Homo sapiens DOCK5, Dedicator of cytokinesis protein 5 (entries 1 to 251 of 503)

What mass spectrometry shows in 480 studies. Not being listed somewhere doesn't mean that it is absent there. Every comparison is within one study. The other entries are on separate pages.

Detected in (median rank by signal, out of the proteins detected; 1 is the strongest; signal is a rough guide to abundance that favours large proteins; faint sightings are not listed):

- THP-1 macrophages (Homo sapiens with Vaccinia virus) | no. 250 of 7200 (1 study)
- A549 cells (Homo sapiens with Simian adenovirus Y25 with Severe acute respiratory syndrome coronavirus 2) | no. 390 of 6400 (1 study)
- NCI-H1568 cells | no. 440 of 7200 (1 study)
- LM2 cells | no. 500 of 7400 (1 study)
- cultured breast cell line | no. 540 of 6900 (1 study)
- A549-hACE2 cells | no. 550 of 6700 (1 study)
- A549-hACE2 cells (Homo sapiens with Severe acute respiratory syndrome coronavirus 2) | no. 560 of 6700 (1 study)
- osteoblasts | no. 600 of 7100 (1 study)
- fibroblasts (Homo sapiens with Murine respirovirus) | no. 610 of 7300 (1 study)
- mesangial cells | no. 610 of 6800 (1 study)
- H1792 cells | no. 410 of 2900 (1 study)
- cervical squamous cell carcinoma cells | no. 720 of 6300 (1 study)
- articular chondrocytes | no. 840 of 7200 (1 study)
- pleura | no. 750 of 5500 (1 study)
- HFFF2 cells | no. 840 of 6700 (1 study)
- blood platelets | no. 650 of 3700 (2 studies, 410 to 880)
- BT-549 cells | no. 960 of 7200 (2 studies, 560 to 1400)
- placenta barrier model | no. 980 of 7000 (1 study)
- OVCAR-8 cells | no. 940 of 6300 (2 studies, 380 to 1500)
- hTERT RPE-1 cells | no. 1100 of 7800 (2 studies, 980 to 1200)
- A-498 cells | no. 1100 of 7400 (1 study)
- HPAC cells | no. 1000 of 6100 (1 study)
- iPSC-derived astrocytes (Homo sapiens with JC polyomavirus) | no. 1100 of 7600 (1 study)
- HFFF2 cells (Homo sapiens with Human betaherpesvirus 5) | no. 1100 of 6800 (1 study)
- KM12 cells | no. 1100 of 6700 (1 study)
- cancer cell lines | no. 1100 of 6600 (1 study)
- HFFF-TERT fibroblasts (Homo sapiens with human cytomegalovirus) | no. 1000 of 5800 (1 study)
- NB1 cells | no. 1300 of 8300 (2 studies, 240 to 2300)
- A549 cells (Homo sapiens with Influenza B virus) | no. 1000 of 5300 (1 study)
- valve interstitial cells | no. 1300 of 7600 (1 study)
- SW1990 cells | no. 1200 of 7000 (1 study)
- HFFF-TERT fibroblasts (Homo sapiens with Human betaherpesvirus 5) | no. 1300 of 7000 (2 studies, 740 to 1800)
- TIG-3 cells | no. 1300 of 6700 (1 study)
- HFFF-TERT fibroblasts (Homo sapiens with Vaccinia virus) | no. 1300 of 6900 (2 studies)
- HFFF-TERT fibroblasts | no. 1300 of 6900 (2 studies, 1300 to 1400)
- Hs 578T cells | no. 1200 of 5600 (2 studies, 920 to 1500)
- A549 cells (Homo sapiens with Influenza A virus) | no. 1400 of 7100 (4 studies, 1100 to 2400)
- ARPE-19 cells | no. 1300 of 6600 (2 studies, 740 to 2000)
- giant cell tumor of bone cells | no. 1400 of 7000 (1 study)
- AsPC-1 cells | no. 1100 of 4000 (3 studies, 550 to 1400)
- white matter | no. 1100 of 3600 (3 studies, 930 to 2200)
- sperm | no. 1300 of 5000 (3 studies, 840 to 3700)
- fibroblasts (Homo sapiens with human cytomegalovirus) | no. 1500 of 6600 (1 study)
- foreskin fibroblasts | no. 1600 of 7200 (1 study)
- 1BR3-hTERT cells | no. 1700 of 7400 (1 study)
- platelets | no. 1200 of 3500 (5 studies, 630 to 2000)
- blood neutrophils | no. 1300 of 3900 (8 studies, middle half 910 to 1600)
- osteosarcoma cells | no. 1700 of 7100 (1 study)
- vertebra bone marrow | no. 1500 of 5400 (1 study)
- intestinal epithelial cell monolayers | no. 1600 of 5500 (1 study)
- urothelial cells | no. 1800 of 7500 (1 study)
- Capan-2 cells | no. 1500 of 4900 (1 study)
- urothelial cells (Homo sapiens with BK polyomavirus) | no. 1900 of 7500 (1 study)
- coronary artery smooth muscle cells | no. 1400 of 4000 (1 study)
- BJ-5ta cells | no. 1800 of 6400 (1 study)
- A549 cells | no. 1800 of 6500 (23 studies, middle half 1400 to 2400)
- fibroblasts (Homo sapiens with Human betaherpesvirus 5) | no. 1800 of 6900 (1 study)
- BJ fibroblasts | no. 1100 of 2500 (1 study)
- bone marrow mesenchymal stem cells | no. 1700 of 5500 (2 studies, 1400 to 2000)
- MDA-MB-231-LM2 cells | no. 1700 of 5600 (1 study)
- MDA-MB-231 cells | no. 1800 of 6400 (14 studies, middle half 1600 to 2300)
- KBM-7 cells | no. 2000 of 7500 (1 study)
- HPAF-II cells | no. 1400 of 3800 (2 studies, 1400 to 1500)
- skin mast cells | no. 1200 of 2900 (1 study)
- granulosa cells | no. 1600 of 4600 (3 studies, 1500 to 2000)
- NCI-H292 cells | no. 1800 of 6000 (1 study)
- fibroblasts | no. 2000 of 7000 (4 studies, 630 to 4600)
- MCF10A cells | no. 2000 of 7300 (4 studies, 990 to 3000)
- kidney tubular epithelial cells | no. 2300 of 9200 (1 study)
- synovial fibroblasts | no. 1900 of 6000 (1 study)
- neutrophils | no. 1300 of 3100 (4 studies, 1100 to 2100)
- occipital artery | no. 1600 of 4200 (1 study)
- NB4 cells | no. 1500 of 3800 (1 study)
- enteroids | no. 2000 of 6300 (1 study)
- peripheral blood mononuclear cells | no. 2000 of 6300 (3 studies, 1800 to 3800)
- intestinal organoid monolayers (Homo sapiens with microbial community) | no. 2000 of 6300 (1 study)
- A549-ACE2 cells (Homo sapiens with Severe acute respiratory syndrome coronavirus 2) | no. 2000 of 6000 (2 studies, 600 to 3300)
- low-grade serous ovarian cancer cells | no. 1500 of 3400 (1 study)
- SNU-C5 cells (Homo sapiens with Escherichia coli) | no. 2400 of 9100 (1 study)
- anterior lens capsule | no. 1900 of 5500 (1 study)
- pelvis bone marrow | no. 1900 of 5500 (1 study)
- low-density neutrophils | no. 1400 of 3100 (1 study)
- MRC-5 cells (Homo sapiens with Simian adenovirus Y25 with Severe acute respiratory syndrome coronavirus 2) | no. 2000 of 5900 (1 study)
- HaCaT cells | no. 2200 of 7100 (4 studies, 2100 to 3400)
- cancer-associated fibroblasts | no. 2200 of 6700 (2 studies, 970 to 3400)
- D283 Med cells | no. 2600 of 9600 (1 study)
- macrophages | no. 1700 of 3900 (1 study)
- amnion | no. 1200 of 2100 (1 study)
- A549-ACE2 cells | no. 2100 of 6000 (2 studies, 640 to 3600)
- HFF-1 cells (Homo sapiens with Human betaherpesvirus 5) | no. 1900 of 5100 (1 study)
- HT-1080 cells | no. 2500 of 8500 (2 studies, 2500 to 2600)
- JJN-3 cells | no. 2500 of 8400 (1 study)
- MRC-5 cells | no. 2100 of 5900 (1 study)
- U-87 MG cells | no. 2400 of 7400 (3 studies, 1100 to 3600)
- PSN1 cells | no. 2600 of 8900 (1 study)
- MEL202 R625G-DEG cells | no. 2500 of 7900 (1 study)
- bone marrow stromal stem cells | no. 1700 of 3700 (1 study)
- sputum | no. 1400 of 2600 (1 study)
- HaCaT cells (Homo sapiens with Human alphaherpesvirus 1) | no. 2100 of 5800 (1 study)
- THP-1 macrophages | no. 2000 of 4900 (7 studies, 220 to 3400)
- SNU-C5 cells | no. 2500 of 8000 (1 study)
- BT-20 cells | no. 2500 of 8100 (1 study)
- kidney | no. 2300 of 6400 (1 study)
- HFF-1 cells | no. 2100 of 5400 (3 studies, 1900 to 2800)
- monocyte-derived mature dendritic cells | no. 1800 of 3900 (1 study)
- A549 cells (Homo sapiens with Human adenovirus C serotype 5) | no. 2100 of 5600 (1 study)
- H441 cells | no. 2500 of 7700 (2 studies)
- SCC13 cells | no. 1900 of 4400 (1 study)
- HCCLM3 cells | no. 2200 of 5800 (1 study)
- mammary epithelial and breast cancer cell lines | no. 1900 of 4300 (1 study)
- KM12L4a cells | no. 2200 of 5600 (1 study)
- LS180 cells | no. 3100 of 11000 (1 study)
- 451Lu cells | no. 1900 of 4000 (1 study)
- iPSC-derived astrocytes | no. 2400 of 6800 (3 studies, 2000 to 3800)
- 1321N1 cells | no. 3100 of 11000 (1 study)
- adipose tissue mast cells | no. 1600 of 3000 (1 study)
- KM12SM cells | no. 2500 of 6700 (1 study)
- colon organoids | no. 2300 of 5400 (2 studies, 570 to 3900)
- pericytes | no. 2500 of 6500 (1 study)
- bone marrow mesenchymal stromal cells | no. 2200 of 4800 (2 studies, 2000 to 2300)
- pancreatic tumor | no. 2800 of 8200 (2 studies, 2300 to 3300)
- synovial membrane | no. 2600 of 7000 (1 study)
- OCI-AML5 cells | no. 2400 of 5900 (1 study)
- temporal artery | no. 2100 of 4200 (1 study)
- colorectal cancer organoids | no. 2500 of 6400 (1 study)
- skin fibroblasts | no. 2100 of 4300 (6 studies, 1100 to 3600)
- mesenchymal stem cells | no. 2700 of 6900 (2 studies, 2300 to 3000)
- LM3 cells | no. 2300 of 5300 (1 study)
- vertebra | no. 2400 of 5700 (1 study)
- iPSC-derived retinal pigment epithelium | no. 2800 of 7600 (1 study)
- substantia nigra | no. 2400 of 5200 (1 study)
- pelvis | no. 2400 of 5400 (1 study)
- iPSC-derived microglia | no. 2700 of 6700 (2 studies, 1100 to 4300)
- SW48 cells | no. 1900 of 3400 (1 study)
- NCI-H2030 cells | no. 2500 of 5600 (2 studies, 1800 to 3200)
- SUM159PT cells | no. 2700 of 6400 (3 studies, 1900 to 2800)
- LS1034 cells | no. 3000 of 7900 (1 study)
- retinal pigment epithelium | no. 2800 of 7100 (1 study)
- HCT116 cells | no. 2700 of 6500 (20 studies, middle half 2100 to 3500)
- A375 cells | no. 2700 of 6200 (10 studies, middle half 2200 to 3400)
- keratinocytes | no. 2300 of 4600 (2 studies, 2100 to 2500)
- renal proximal tubular epithelial cells | no. 2900 of 7500 (1 study)
- BxPC-3 cells | no. 2000 of 3400 (2 studies)
- monocyte-derived mature dendritic cells (Homo sapiens with Human alphaherpesvirus 2) | no. 2100 of 3900 (1 study)
- AGS cells | no. 2500 of 5300 (3 studies, 2500 to 3000)
- monocyte-derived macrophages | no. 2600 of 5800 (3 studies, 2500 to 2900)
- AML cells | no. 2600 of 5800 (2 studies, 1600 to 3700)
- MOLM-13 cells | no. 3000 of 7600 (2 studies, 2500 to 3600)
- SK-MEL-28 cells | no. 3600 of 11000 (1 study)
- glioblastoma cells | no. 3300 of 8700 (2 studies, 2800 to 3800)
- Calu-3 cells (Homo sapiens with Severe acute respiratory syndrome coronavirus 2) | no. 3000 of 7400 (4 studies, 950 to 4400)
- Hs 766T cells | no. 1800 of 2700 (1 study)
- GP2d cells | no. 2800 of 6200 (1 study)
- PC-3 cells | no. 2800 of 6400 (9 studies, middle half 2000 to 3500)
- LN-229 cells | no. 1900 of 2900 (1 study)
- BE(2)-C cells | no. 3100 of 7400 (1 study)
- colon goblet cells | no. 3000 of 6800 (1 study)
- MDA-MB-468 cells | no. 3000 of 6700 (3 studies, 1900 to 3800)
- blood | no. 2100 of 3400 (1 study)
- GAMG cells | no. 3000 of 7000 (2 studies, 2800 to 3300)
- brain microvascular endothelial cells | no. 2900 of 6300 (2 studies, 2500 to 3300)
- renal proximal tubular epithelial cells (Homo sapiens with BK polyomavirus) | no. 3200 of 7500 (1 study)
- aortic smooth muscle cells | no. 2600 of 5300 (1 study)
- skull | no. 2400 of 4200 (2 studies, 2300 to 2500)
- DU145 cells | no. 2900 of 6200 (2 studies, 2800 to 3000)
- MFM223 and MDA-MB-231 cells | no. 3100 of 6900 (1 study)
- MCF7 cells | no. 3000 of 6700 (10 studies, middle half 2100 to 4100)
- HFF-1 cells (Homo sapiens with Monkeypox virus) | no. 2000 of 3000 (1 study)
- pericytes (Homo sapiens with Human immunodeficiency virus 1 with Severe acute respiratory syndrome coronavirus 2) | no. 3000 of 6500 (1 study)
- SK-BR-3 cells | no. 2800 of 5700 (2 studies, 1800 to 3800)
- KGN cells | no. 2500 of 4600 (2 studies, 1600 to 3400)
- LX-2 cells | no. 3200 of 7300 (2 studies, 1700 to 4600)
- dermal fibroblasts | no. 2800 of 5800 (6 studies, 1300 to 3400)
- Caco-2 cells (Homo sapiens with Severe acute respiratory syndrome coronavirus 2) | no. 3000 of 6300 (2 studies, 1500 to 4500)
- MM.1S cells | no. 2900 of 5900 (3 studies, 2800 to 5500)
- mature monocyte-derived dendritic cells (Homo sapiens with human herpesvirus 1) | no. 2300 of 3800 (1 study)
- HEK293 Flp-In cells | no. 3500 of 8400 (1 study)
- bronchial epithelial cells (Homo sapiens with Severe acute respiratory syndrome coronavirus 2) | no. 2800 of 5400 (1 study)
- T47D cells | no. 3000 of 6200 (2 studies, 2700 to 3300)
- HT-29 cells | no. 3600 of 9100 (3 studies, 2700 to 4000)
- HMC3 cells | no. 3400 of 8200 (1 study)
- pancreatic islets | no. 2600 of 4700 (1 study)
- lung | no. 3800 of 9800 (2 studies, 2200 to 5300)
- meibomian gland carcinoma cells | no. 2300 of 3800 (1 study)
- SKOV3-IP1 cells | no. 3000 of 6300 (1 study)
- limbal epithelial stem cells | no. 2400 of 4100 (1 study)
- pericytes (Homo sapiens with Severe acute respiratory syndrome coronavirus 2) | no. 3100 of 6500 (1 study)
- CD34+ hematopoietic stem/progenitor cells | no. 3200 of 7000 (1 study)
- DLD-1 cells | no. 3400 of 7800 (4 studies, 2300 to 4800)
- Mast97 cells | no. 3700 of 8700 (1 study)
- U1 cells (Homo sapiens with Human immunodeficiency virus 1) | no. 3100 of 6400 (1 study)
- pancreatic cancer cells | no. 3300 of 7000 (2 studies, 1900 to 4700)
- KM12C cells | no. 3200 of 6800 (1 study)
- hepatic stellate cells | no. 3100 of 6400 (1 study)
- OCI-AML3 cells | no. 2800 of 5200 (2 studies, 2000 to 3600)
- brainstem | no. 2500 of 4000 (1 study)
- prefrontal cortex | no. 3600 of 8500 (1 study)
- cultured cancer cells | no. 3600 of 8300 (1 study)
- ME-1 cells | no. 3000 of 5800 (1 study)
- endothelial colony forming cells | no. 3600 of 8300 (1 study)
- heart left ventricle | no. 3300 of 6800 (2 studies, 3100 to 3500)
- bronchial epithelial cells | no. 3000 of 5500 (1 study)
- Tig120 fibroblasts | no. 2400 of 3500 (1 study)
- bronchial epithelial cells (Homo sapiens with Severe acute respiratory syndrome-related coronavirus) | no. 3000 of 5400 (1 study)
- metastatic pancreatic ductal adenocarcinoma tumor | no. 3400 of 7000 (1 study)
- T24 cells | no. 3600 of 7700 (2 studies)
- T cells | no. 2700 of 4400 (1 study)
- gingival fibroblasts (Homo sapiens with Human alphaherpesvirus 1) | no. 2900 of 5200 (1 study)
- EGI-1 cells | no. 3100 of 5800 (1 study)
- MV4-11 cells | no. 3300 of 6700 (5 studies, 1800 to 4000)
- OKF6/TERT1 cells | no. 2600 of 4100 (1 study)
- SW480 cells | no. 3400 of 6900 (3 studies, 2400 to 4100)
- skull bone marrow | no. 2700 of 4300 (1 study)
- AML blasts | no. 3100 of 5800 (2 studies, 2500 to 3700)
- OECM-1 cells | no. 3400 of 6700 (1 study)
- cholangiocytes | no. 3600 of 7500 (1 study)
- monocyte-derived mature dendritic cells (Homo sapiens with Human alphaherpesvirus 1) | no. 2600 of 3900 (1 study)
- hippocampus | no. 2900 of 4800 (1 study)
- organotypic epidermis | no. 3400 of 6700 (1 study)
- liver | no. 3500 of 7000 (3 studies, 3000 to 3800)
- Caco-2 cells | no. 3400 of 6800 (3 studies, 2000 to 4500)
- temporal cortex | no. 3100 of 5300 (1 study)
- entorhinal cortex | no. 2900 of 4800 (1 study)
- head and neck squamous cell carcinoma tumor | no. 4000 of 9200 (1 study)
- skin-derived mast cells | no. 2700 of 4100 (1 study)
- OE33 cells | no. 2900 of 4600 (2 studies, 2300 to 3500)
- mature monocyte-derived dendritic cells | no. 2600 of 3800 (1 study)
- skeletal muscle | no. 3100 of 5100 (1 study)
- 22Rv1 cells | no. 3200 of 5600 (6 studies, 820 to 4200)
- WM239A cells | no. 3600 of 7200 (1 study)
- embryoid bodies | no. 4200 of 9500 (1 study)
- cerebral cortex | no. 3400 of 6200 (2 studies, 3100 to 3700)
- thoracic aorta | no. 3600 of 6800 (1 study)
- SaOS-2 cells | no. 3600 of 7000 (1 study)
- SiHa cells (Homo sapiens with Human papillomavirus type 16) | no. 2700 of 3900 (1 study)
- intermediate monocytes | no. 2800 of 4100 (1 study)
- OCI-AML2 cells | no. 2900 of 4400 (1 study)
- THP-1 cells | no. 2900 of 4400 (3 studies, 2400 to 4400)
- peripheral blood AML blasts | no. 3300 of 5500 (1 study)
- LPS141 cells | no. 3600 of 6600 (1 study)
- NCI-H929 cells | no. 4100 of 8500 (1 study)
- prostate cancer organoids | no. 3800 of 7100 (1 study)
- K029A cells | no. 3600 of 6600 (1 study)
- A375R cells | no. 3400 of 5600 (1 study)
- HepG2 cells | no. 4100 of 8200 (7 studies, 3400 to 5400)
- liver endothelial cells | no. 4200 of 8400 (1 study)
- liver spheroids | no. 3500 of 5900 (1 study)
- ML-2 cells | no. 3400 of 5800 (1 study)
- SH-SY5Y cells | no. 4200 of 8700 (7 studies, 2000 to 6000)
- BT-474 cells | no. 4000 of 7700 (2 studies, 2600 to 5400)
- transplanted colon organoids | no. 3700 of 6700 (1 study)